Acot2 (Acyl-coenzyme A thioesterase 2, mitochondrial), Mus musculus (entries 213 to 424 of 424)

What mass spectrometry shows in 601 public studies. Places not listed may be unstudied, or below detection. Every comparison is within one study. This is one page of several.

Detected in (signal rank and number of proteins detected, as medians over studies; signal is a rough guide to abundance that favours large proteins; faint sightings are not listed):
• bone marrow monocytes | rank 2500 of 4100 (1 study)
• forebrain | rank 3500 of 7600 (1 study)
• ML-1 cells | rank 3400 of 7000 (1 study)
• testis | rank 3600 of 7800 (4 studies, 2800 to 3900)
• spinal cord stem cell cultures | rank 3600 of 7700 (1 study)
• dentate gyrus granule cell layer | rank 2600 of 3700 (1 study)
• cortico-hippocampal neurons | rank 2600 of 3800 (1 study)
• spermatocytes | rank 3600 of 7000 (1 study)
• colon (Mus musculus with Citrobacter rodentium) | rank 3000 of 4700 (1 study)
• blood progenitor cells | rank 3900 of 8300 (1 study)
• muscle stem cells | rank 3300 of 5800 (2 studies, 3200 to 3400)
• Th2 cells | rank 3700 of 7100 (1 study)
• MIN6 cells | rank 4000 of 8300 (1 study)
• AML cells | rank 3300 of 5600 (1 study)
• retinal progenitor cells | rank 3100 of 4700 (1 study)
• lung adenocarcinoma cells | rank 3300 of 5500 (1 study)
• Hoxb8 progenitor cells | rank 3100 of 4800 (1 study)
• B16-F10 cells | rank 3800 of 7400 (1 study)
• colon epithelium (Mus musculus with Citrobacter rodentium) | rank 3600 of 6300 (1 study)
• pluripotent stem cells | rank 4100 of 7000 (1 study)
• BV-2 cells | rank 3900 of 6200 (3 studies, 2700 to 3900)
• pancreatic cancer cells | rank 4200 of 7100 (1 study)
• femur | rank 3900 of 6200 (1 study)
• cytotoxic T cells | rank 4300 of 6800 (2 studies, 4200 to 4400)
• embryo head | rank 4600 of 7400 (1 study)
• NSC-34 cells | rank 4300 of 6300 (1 study)
• primary neurons | rank 5700 of 9200 (1 study)
• mammary xenograft tumor (Homo sapiens with Mus musculus) | rank 5500 of 8100 (1 study)

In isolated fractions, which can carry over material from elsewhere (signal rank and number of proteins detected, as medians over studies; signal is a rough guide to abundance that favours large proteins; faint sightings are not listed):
• brown adipocytes, mitochondria | rank 100 of 3200 (1 study)
• skeletal muscle, cytosol | rank 110 of 1500 (1 study)
• mesothelial cells, membranes | rank 240 of 6000 (1 study)
• heart left ventricle, soluble fraction | rank 210 of 3800 (1 study)
• hepatic stellate cells, membranes | rank 230 of 3900 (1 study)
• heart, mitochondria | rank 110 of 890 (11 studies, middle half 84 to 130)
• brown adipose tissue, mitochondria | rank 150 of 1100 (6 studies, 82 to 240)
• skeletal muscle, mitochondria | rank 150 of 1000 (1 study)
• kidney, mitochondria | rank 170 of 1100 (2 studies, 160 to 180)
• heart, membranes | rank 320 of 3800 (2 studies, 190 to 440)
• liver, cytoplasm | rank 420 of 6600 (1 study)
• Renca cells, extracellular vesicles | rank 170 of 840 (1 study)
• gastrocnemius muscle, soluble fraction | rank 420 of 4300 (1 study)
• kidney, nuclear extract | rank 710 of 7200 (1 study)
• kidney tubular epithelial cells, mitochondria | rank 320 of 1400 (1 study)
• brain, mitochondria | rank 530 of 3100 (1 study)
• embryonic fibroblasts, membranes | rank 610 of 3700 (1 study)
• GT1-7 cells, mitochondria | rank 600 of 3400 (1 study)
• small intestinal epithelial cells, membranes | rank 840 of 6400 (1 study)
• lung, nuclear extract | rank 920 of 7400 (1 study)
• hippocampus, synaptosomes | rank 780 of 5300 (2 studies, 500 to 1100)
• liver, mitochondria | rank 470 of 1800 (4 studies, 370 to 570)
• bone marrow, membranes | rank 1100 of 8500 (1 study)
• gonadal white adipocytes, culture medium | rank 1000 of 6900 (1 study)
• GT1-7 cells, light organelle pellet | rank 750 of 3500 (1 study)
• hippocampus, cytosol | rank 1200 of 7800 (1 study)
• primary myoblasts, cytoplasm | rank 830 of 3800 (1 study)
• skeletal muscle, soluble fraction | rank 740 of 3100 (1 study)
• striatum, synaptosomes | rank 1200 of 7800 (1 study)
• hepatic stellate cells, cytosol | rank 820 of 3100 (1 study)
• heart, decellularized extracellular matrix | rank 760 of 2600 (1 study)
• cerebral cortex, synaptosomes | rank 1500 of 8100 (1 study)
• cerebral cortex, synaptoneurosomes | rank 1700 of 8600 (1 study)
• liver, nuclear extract | rank 1500 of 6500 (1 study)
• cerebral cortex, cytosol | rank 1800 of 8200 (1 study)
• brain microvessels, microvascular fragments | rank 2000 of 9100 (1 study)

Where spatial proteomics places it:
• mitochondrion | liver, RAW264.7 cells

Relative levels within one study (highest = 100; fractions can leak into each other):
• brown adipose tissue mitochondria 100, heart mitochondria 76, kidney mitochondria 37, liver mitochondria 20
• right ventricle 100, left ventricle 84, left atrium 25, right atrium 22
• podocytes 100, mesangial cells 54, glomerular endothelial cells 44
• kidney 100, liver 58, brain 50
• kidney 100, lung 43, spleen 11, thymus 2
• cultured microglia 100, microglia 84, BV-2 cells 26
• kidney 100, liver 30, brain 22
• heart 100, kidney 29, gonadal adipose tissue 18, skeletal muscle 18, down to small intestine 5
• paw skin 100, dorsal spinal cord 69, dorsal root ganglion 48, sciatic nerve 47
• fractions of 4T1 cells: motile vesicles 100, blebbisomes 59, 2800 g pellet 40, large extracellular vesicles 14, down to small extracellular vesicles 3

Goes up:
• trametinib plus nintedanib (7 days) vs untreated — secreted proteins in concentrated culture supernatant of mouse 9091 pancreatic cancer cells — 1.9× (n=3)
• rapamycin vs no rapamycin, both with anti-IgM + anti-CD40 + IL-4 — primary B cells from mouse lymph nodes, activated in culture — 1.8× (n=3)
• quizartinib (24 h) vs untreated — mouse Ba/F3 cells expressing FLT3-ITD with the insertion in the juxtamembrane domain — 1.8× (n=4)
• cold (6 °C) for 7 days vs thermoneutrality (30 °C) — crude mitochondrial fraction from brown adipose tissue of adult mice — 1.8× (n=3)
• germline Ucp1 knockout vs wild type — brown adipose tissue of adult mice — 2.7× (n=8)
• high-fat diet vs normal chow diet — interscapular brown adipose tissue of mice — 1.5× (n=4)
• 12 weeks high-fat diet vs chow diet, in wild type — brown adipose tissue of mice — 1.8× (n=4)
• CYLD-deficient vs wild-type, day 3 of reprogramming — mouse embryonic fibroblasts and early iPSC colonies during reprogramming with Yamanaka factors — 3.1× (n=3)
• LB100 vs control shRNA without drug, both after 3 h telomere uncapping at 37 °C — TRF2ts Trf2-/-;p53-/- mouse embryonic fibroblasts — 2.4× (n=3)
• Lonp1 siRNA knockdown (48 h) vs non-targeting siRNA — immortalized mouse embryonic fibroblasts — quantified only in LONP1 KD (n=3)
• Clpp knockout plus Lonp1 knockdown vs control — immortalized mouse embryonic fibroblasts — quantified only in CLPP KO + LONP1 KD (n=3)
• Lonp1 siRNA knockdown vs non-targeting siRNA, both in Clpp knockout cells — immortalized mouse embryonic fibroblasts — quantified only in CLPP KO + LONP1 KD (n=3)
• 72 h of epiblast-like cell induction vs untreated — mouse embryonic stem cells (E14TG2a) differentiated towards epiblast-like cells — 2.2× (n=4)
• Ctu1 knockout vs control, both DMSO — mouse EPP2 pancreatic cancer cells with doxycycline-induced Cas9 — 2× (n=5)
• Elp3 knockout vs control, both DMSO — mouse EPP2 pancreatic cancer cells with doxycycline-induced Cas9 — 4.2× (n=5)
• Ctu1 knockout vs control, both with 50 nM rapamycin — mouse EPP2 pancreatic cancer cells with doxycycline-induced Cas9 — 4.9× (n=5)
• Elp3 knockout vs control, both with 50 nM rapamycin — mouse EPP2 pancreatic cancer cells with doxycycline-induced Cas9 — 5.5× (n=5)
• 50 nM rapamycin (40 h) vs DMSO in Ctu1 knockout cells — mouse EPP2 pancreatic cancer cells with doxycycline-induced Cas9 — 1.8× (n=5)
• muscle-specific Taz knockout vs wild type, both on high-fat control diet — gastrocnemius muscle of adult male mice — 2.4× (n=5)
• muscle-specific Taz knockout vs wild type, both on high-fat diet with fish oil — gastrocnemius muscle of adult male mice — 2.6× (n=4)
• COX10 knockout vs wild type — gastrocnemius muscle of adult male mice — 6.6× (n=3)
• MCD knockout vs wild type — heart of mice — 1.4× (n=3)
• Ssbp1 knockout vs control — ultrapure mitochondria isolated from hearts of 11-week-old mice — 3.2× (n=5)
• Ssbp1 knockout vs control — ultrapure mitochondria isolated from hearts of 17-week-old mice — 4× (n=5)
• heterozygous Chchd10 mutant knock-in vs wild type — heart tissue of mice — 2× (n=4)
• cardiac-specific Cox10 knockout vs wild type — heart of young mice — 1.4× (n=5)
• Polrmt knockout vs control — Percoll-purified mitochondria from hearts of mice — 2.6× (n=9)
• Tfam knockout vs control — Percoll-purified mitochondria from hearts of mice — 2.6× (n=2)
• Mterf4 knockout vs control — Percoll-purified mitochondria from hearts of mice — 2.8× (n=4)
• Lrpprc knockout vs control — Percoll-purified mitochondria from hearts of mice — 2.3× (n=3)
• Twnk knockout vs control — Percoll-purified mitochondria from hearts of mice — 2.6× (n=3)
• cardiomyocyte Rhot1/2 knockout vs control, at 4 weeks of age — left ventricular heart tissue of mice with cardiomyocyte-selective Rhot1/2 deletion or controls — 1.3× (n=6)
• 6-AN/Cys@ZIF-8 (24 h) vs untreated — mouse Hepa1-6 hepatoma cells — 1.5× (n=4)
• differentiated enterocyte-like state (Wnt inhibition with IWP-2) vs crypt-like state (Wnt stimulation with CHIR99021) — mini-gut organoids grown from mouse Lgr5+ intestinal stem cells in Matrigel — 3.3× (n=3)
• differentiated (Wnt inhibition, IWP-2) vs crypt-like (Wnt stimulation, CHIR99021) — mini-gut organoids grown in Matrigel from mouse Lgr5+ intestinal stem cells — 3.4× (n=3)
• Mycobacterium tuberculosis infection (MOI 5, 24 h) vs uninfected — J774.2 mouse macrophage cells — 1.7× (n=3)
• 4 weeks vs 1 week of age — kidney of C57BL/6J mice — 1.6× (n=10)
• Slc33a1 knockout with empty vector vs Slc33a1 cDNA add-back — Slc33a1 knockout KPK mouse lung cancer cells — 2× (n=3)
• high-fat diet and L-NAME vs standard chow diet — left ventricle of adult mice — 2.1× (n=5)
• high-fat diet, L-NAME and chronic hypoxia vs standard chow diet — left ventricle of adult mice — 1.7× (n=5)
• AML1-ETO-driven vs MLL-AF9-driven leukemia — leukemia stem cell-enriched GFP+Kit+ bone marrow cells from mice transplanted with LSK cells transduced with an oncogene — 4.4× (n=4)
• DEN-induced tumor vs saline-treated liver — mitochondria isolated from liver of adult C3H/HeJ mice — 2× (n=8)
• CDAHFD vs regular chow — liver of mice — 1.7× (n=6)
• Coasy ASO vs control ASO, both on CDAHFD — liver of mice — 4.7× (n=6)
• high-fat diet vs normal chow, wild type — liver of mice — 4.1× (n=5)
• CCl4 vs olive oil control — liver of male C57BL/6 mice — 2.4× (n=3)
• IMT vs vehicle, both on a chow diet — liver tissue of adult male C57BL/6N mice on a chow diet — 2.2× (n=3)
• IMT vs vehicle, both on a high-fat diet — liver tissue of adult male C57BL/6N mice on a high-fat diet — 3.1× (n=3)
• high-fat diet vs chow diet, both vehicle-treated — liver tissue of adult male C57BL/6N mice on a high-fat diet vs liver tissue of adult male C57BL/6N mice on a chow diet — 1.7× (n=3)
• IMT vs vehicle, both on a chow diet — ultrapure mitochondria isolated from liver of adult male C57BL/6N mice on a chow diet — 3.8× (n=3)
• IMT vs vehicle, both on a high-fat diet — ultrapure mitochondria isolated from liver of adult male C57BL/6N mice on a high-fat diet — 4.9× (n=3)
• high-fat diet alternating with ketogenic diet vs high-fat diet alone — liver of adult male C57BL/6J mice — 2.2× (n=2)
• lanifibranor (30 mg/kg, 21 days) vs vehicle — liver of female Lal-/- (lysosomal acid lipase-deficient) mice — 11× (n=4)
• high-fat diet vs regular chow diet, 6 months — liver of Ldlr-deficient mice — 1.7× (n=6)
• liver-specific Lonp1 knockout vs wild type — liver of mice — 14× (n=3)
• high-fat diet vs low-fat diet — liver of mice — 2× (n=5)
• high-fat diet vs normal chow diet — liver of mice — 2.9× (n=8)
• osmotic stress (sucrose 450 mosm/L, 24 h) vs control medium, both Bpgm knockdown — mouse embryonic fibroblast (MEF) cells — 1.8× (n=5)
• 4F mini-oocytes (day 21) vs in vivo fully grown oocytes — oocyte-like cells (mini-oocytes) induced in culture from mouse embryonic stem cells vs fully grown oocytes collected from ovaries of mice — 14× (n=3)
• 8F mini-oocytes (day 21) vs in vivo fully grown oocytes — oocyte-like cells (mini-oocytes) induced in culture from mouse embryonic stem cells vs fully grown oocytes collected from ovaries of mice — 13× (n=3)
• Mfn2 knockout vs control, at 8 weeks — YFP-high sorted Purkinje neurons of mice — 1.9× (n=3)
• round spermatids vs late diplotene spermatocytes — sorted male germ cells from mouse testis — 2× (n=3)
• CAG-TFAM overexpression vs control — skeletal muscle of C57BL/6N mice — 5.6× (n=4)
• dietary restriction vs ad libitum feeding — small intestinal crypts of young mice — 5.6× (n=4)
• R6/2 vs non-carrier, both with astrocyte-targeted ZFP — striatum of mice — 1.9× (n=3)
• cold (5 °C) vs thermoneutral (30 °C), 3 weeks — subcutaneous white adipose tissue of male C57BL/6J mice — 2.9× (n=5)
• human aromatase overexpression (AROM+) vs wild type — testis of 11-month-old male mice — 2.7× (n=3)
• 5% protein vs 20% protein diet, both high-carbohydrate, wild type — white adipose tissue of mice — 2.4× (n=4)

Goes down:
• LPS + IL-4 stimulation vs naive — primary B cells from mouse lymph nodes, activated in culture — 1.7× (n=3)
• LPS and IL-4 (24 h) vs naive — CD19+ B cells sorted from lymph nodes of adult C57BL/6 mice — 1.8× (n=3)
• TLR9 ligand added vs none, in wild-type B cells stimulated with anti-IgM and anti-CD40 — splenic CD23+ B cells from mice, purified and stimulated in vitro — 1.4× (n=4)
• anti-CD40 + IL-4 (40 h) vs naive — B cells purified from lymph nodes of adult C57BL/6 mice — 3.3× (n=3)
• anti-IgM (40 h) vs naive — B cells purified from lymph nodes of adult C57BL/6 mice — 3.2× (n=3)
• anti-IgM + anti-CD40 (40 h) vs naive — B cells purified from lymph nodes of adult C57BL/6 mice — 3.4× (n=3)
• anti-IgM + anti-CD40 + IL-4 (40 h) vs naive — B cells purified from lymph nodes of adult C57BL/6 mice — 4.4× (n=3)
• anti-IgM + IL-4 (40 h) vs naive — B cells purified from lymph nodes of adult C57BL/6 mice — 4.4× (n=3)
• 4 weeks vs 1 week of age — brain of C57BL/6J mice — 1.6× (n=9)
• LPS (48 h) vs unchallenged, wild type mice — bronchoalveolar lavage fluid of mice — 3.8×
• LPS (48 h) vs unchallenged, mannose receptor knockout mice — bronchoalveolar lavage fluid of mice — 4×
• Cct8 knockout vs wild type, resting — naive CD4 T cells sorted from lymph nodes of mice — 3.1× (n=3)
• CD3/CD28 stimulation for 48 h vs not stimulated, Foxk1 knockout — CD8+ T cells from wild-type mice — 2.8× (n=4)
• wild-type C. rodentium-attached cells (6 dpi) vs uninfected — EpCAM+ colonic epithelial cells sorted from distal colon of C57BL/6 mice — 2.5× (n=3)
• CRM12 C. rodentium-attached cells (6 dpi) vs uninfected — EpCAM+ colonic epithelial cells sorted from distal colon of C57BL/6 mice — 2× (n=3)
• Usp30 knockout vs wild type, IL-2 maintained — in vitro activated cytotoxic T lymphocytes from mouse, maintained in IL-2 — 2.2× (n=4)
• Usp30 knockout vs wild type, both restimulated with anti-CD3 for 4.5 h — in vitro activated cytotoxic T lymphocytes from mouse, maintained in IL-2 — 1.9× (n=4)
• Usp30 knockout vs wild type, both restimulated with anti-CD3 for 4.5 h plus cycloheximide — in vitro activated cytotoxic T lymphocytes from mouse, maintained in IL-2 — 2× (n=4)
• LPS (6 h) vs untreated — immortalized mouse macrophages (wild type) — 3.4× (n=3)
• LPS (24 h) vs untreated — immortalized mouse macrophages (wild type) — 2.6× (n=3)
• LPS (6 h) vs untreated, in MARCKS knockout cells — immortalized mouse macrophages with CRISPR MARCKS knockout — 2.2× (n=3)
• LPS (24 h) vs untreated, in MARCKS knockout cells — immortalized mouse macrophages with CRISPR MARCKS knockout — 2.6× (n=3)
• high-fat diet-induced obesity vs chow-fed control — inguinal white adipose tissue of adult male C57BL/6J mice — 2× (n=5)
• wild-type Citrobacter rodentium infection vs uninfected — intestinal epithelial cells isolated from the colon of mice — 1.7× (n=2)
• unilateral ureteral obstruction vs sham operation — kidney of adult mice — 5× (n=5)
• Apc/Smad4 intestinal cancer cachexia vs wild-type littermates, females — liver of C57BL/6N-background mice — 1.3× (n=2)
• Apc/Smad4 intestinal cancer cachexia vs wild-type littermates, males — liver of C57BL/6N-background mice — 1.4× (n=2)
• SEKI melanoma xenograft cachexia vs tumour-free controls, females — liver of BALB/c nude mice — 2.2× (n=2)
• SEKI melanoma xenograft cachexia vs tumour-free controls, males — liver of BALB/c nude mice — 1.4× (n=2)
• NPLC0393 vs no NPLC0393, both with CCl4 — liver of male C57BL/6 mice — 1.6× (n=3)
• hepatocyte Tsc1 knockout vs wild type — livers of adult female mice after 24 h fasting — 1.9× (n=4)
• hepatocyte Tsc1 knockout with RagA GTP vs wild type — livers of adult female mice after 24 h fasting — 2.8× (n=4)
• treadmill exercise training vs sedentary, both on a high-fat diet — liver of mice — 2× (n=8)
• bleomycin-induced fibrosis at day 28 vs healthy day 0 — lung tissue of mice — 1.6× (n=4)
• bleomycin (21 days) vs PBS, in wild type — lung of adult C57BL/6J mice — 1.3× (n=3)
• 32 °C vs 37 °C, both in 350 mOsm/l medium — quiescent primary lung fibroblasts from mice, grown to confluence in culture — 1.4× (n=2)
• IL-4 vs untreated — cultured primary mouse mast cells — 1.7× (n=4)
• IgE and IL-4 vs untreated — cultured primary mouse mast cells — 1.6× (n=4)
• IL-4 and IL-33 vs untreated — cultured primary mouse mast cells — 1.8× (n=4)
• IgE, IL-4 and IL-33 vs untreated — cultured primary mouse mast cells — 1.5× (n=4)
• low arginine vs normal arginine medium, both with DMSO — mouse MBEC4 brain microvascular endothelial cells — 1.7× (n=3)
• GCN2iB vs DMSO, in normal arginine medium — mouse MBEC4 brain microvascular endothelial cells — 3.3× (n=3)
• GCN2iB vs DMSO, in low arginine medium — mouse MBEC4 brain microvascular endothelial cells — 2.1× (n=3)
• 24 h activation with anti-CD3/CD28 vs resting, young mice — naive CD4+ T cells purified from spleens of mice — 1.8× (n=3)
• Pkp2 conditional knockout vs control — right ventricle of mice — 1.7× (n=5)
• high-fat diet vs control diet — visceral white adipose tissue of adult male C57BL/6 mice — 2.6× (n=6)
• high-fat diet in low responders vs control diet — visceral white adipose tissue of adult male C57BL/6 mice — 3.6× (n=6)

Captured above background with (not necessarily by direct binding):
• Aldh1l1-TurboID astrocyte pull-down vs no-TurboID control pull-down — streptavidin pull-downs from cortex of adult mice — quantified only in astrocyte TurboID (n=5)
• SSBP1 antibody vs PABPC1 antibody — antibody-guided proximity-labeling pull-downs from mouse RAW264.7 macrophage cells — 2.6× (n=3)

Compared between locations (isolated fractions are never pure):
• MoVes vs small EVs — extracellular vesicles from mouse 4T1 breast cancer cells — 39× higher (n=3)
• MoVes vs large EVs — extracellular vesicles from mouse 4T1 breast cancer cells — 6× higher (n=3)
• brain capillary fraction vs whole brain lysate — Mus musculus — 6.1× higher (n=4)
• isolated brain endothelial cells vs full brain tissue — Mus musculus — 2.2× higher (n=4)
• heart vs skeletal muscle mitochondria, fed — Mus musculus mitochondria — 4× higher (n=5)
• kidney vs liver — Mus musculus mitochondria — 1.9× higher (n=5)
• kidney vs brain — Mus musculus — 2× higher (n=2)
• kidney vs brain — Mus musculus — 4.4× higher (n=2)
• kidney vs liver, ZT4 — Mus musculus nuclear extract — 3× higher (n=3)
• kidney vs liver, ZT7 — Mus musculus nuclear extract — 4.4× higher (n=3)
• kidney vs liver, ZT10 — Mus musculus nuclear extract — 2.5× higher (n=3)
• left atrium vs left ventricle — heart tissue of mice — 3.4× lower (n=3)
• liver vs heart — Mus musculus mitochondria — 3.8× lower (n=5)
• lobule layer 8 vs lobule layer 1 — hepatocytes sorted by CD73 and E-cadherin from mouse liver — 12× lower (n=5)
• liver vs brain — Mus musculus — 1.3× higher (n=2)
• lung vs kidney — Mus musculus — 2.5× lower (n=3)
• lung vs liver, ZT7 — Mus musculus nuclear extract — 4.3× higher (n=3)
• podocytes vs endothelial cells — Mus musculus — 2.2× higher (n=5)
• right atrium vs right ventricle — heart tissue of mice — 4.5× lower (n=3)
• thymus vs spleen — Mus musculus — 6.2× lower (n=3)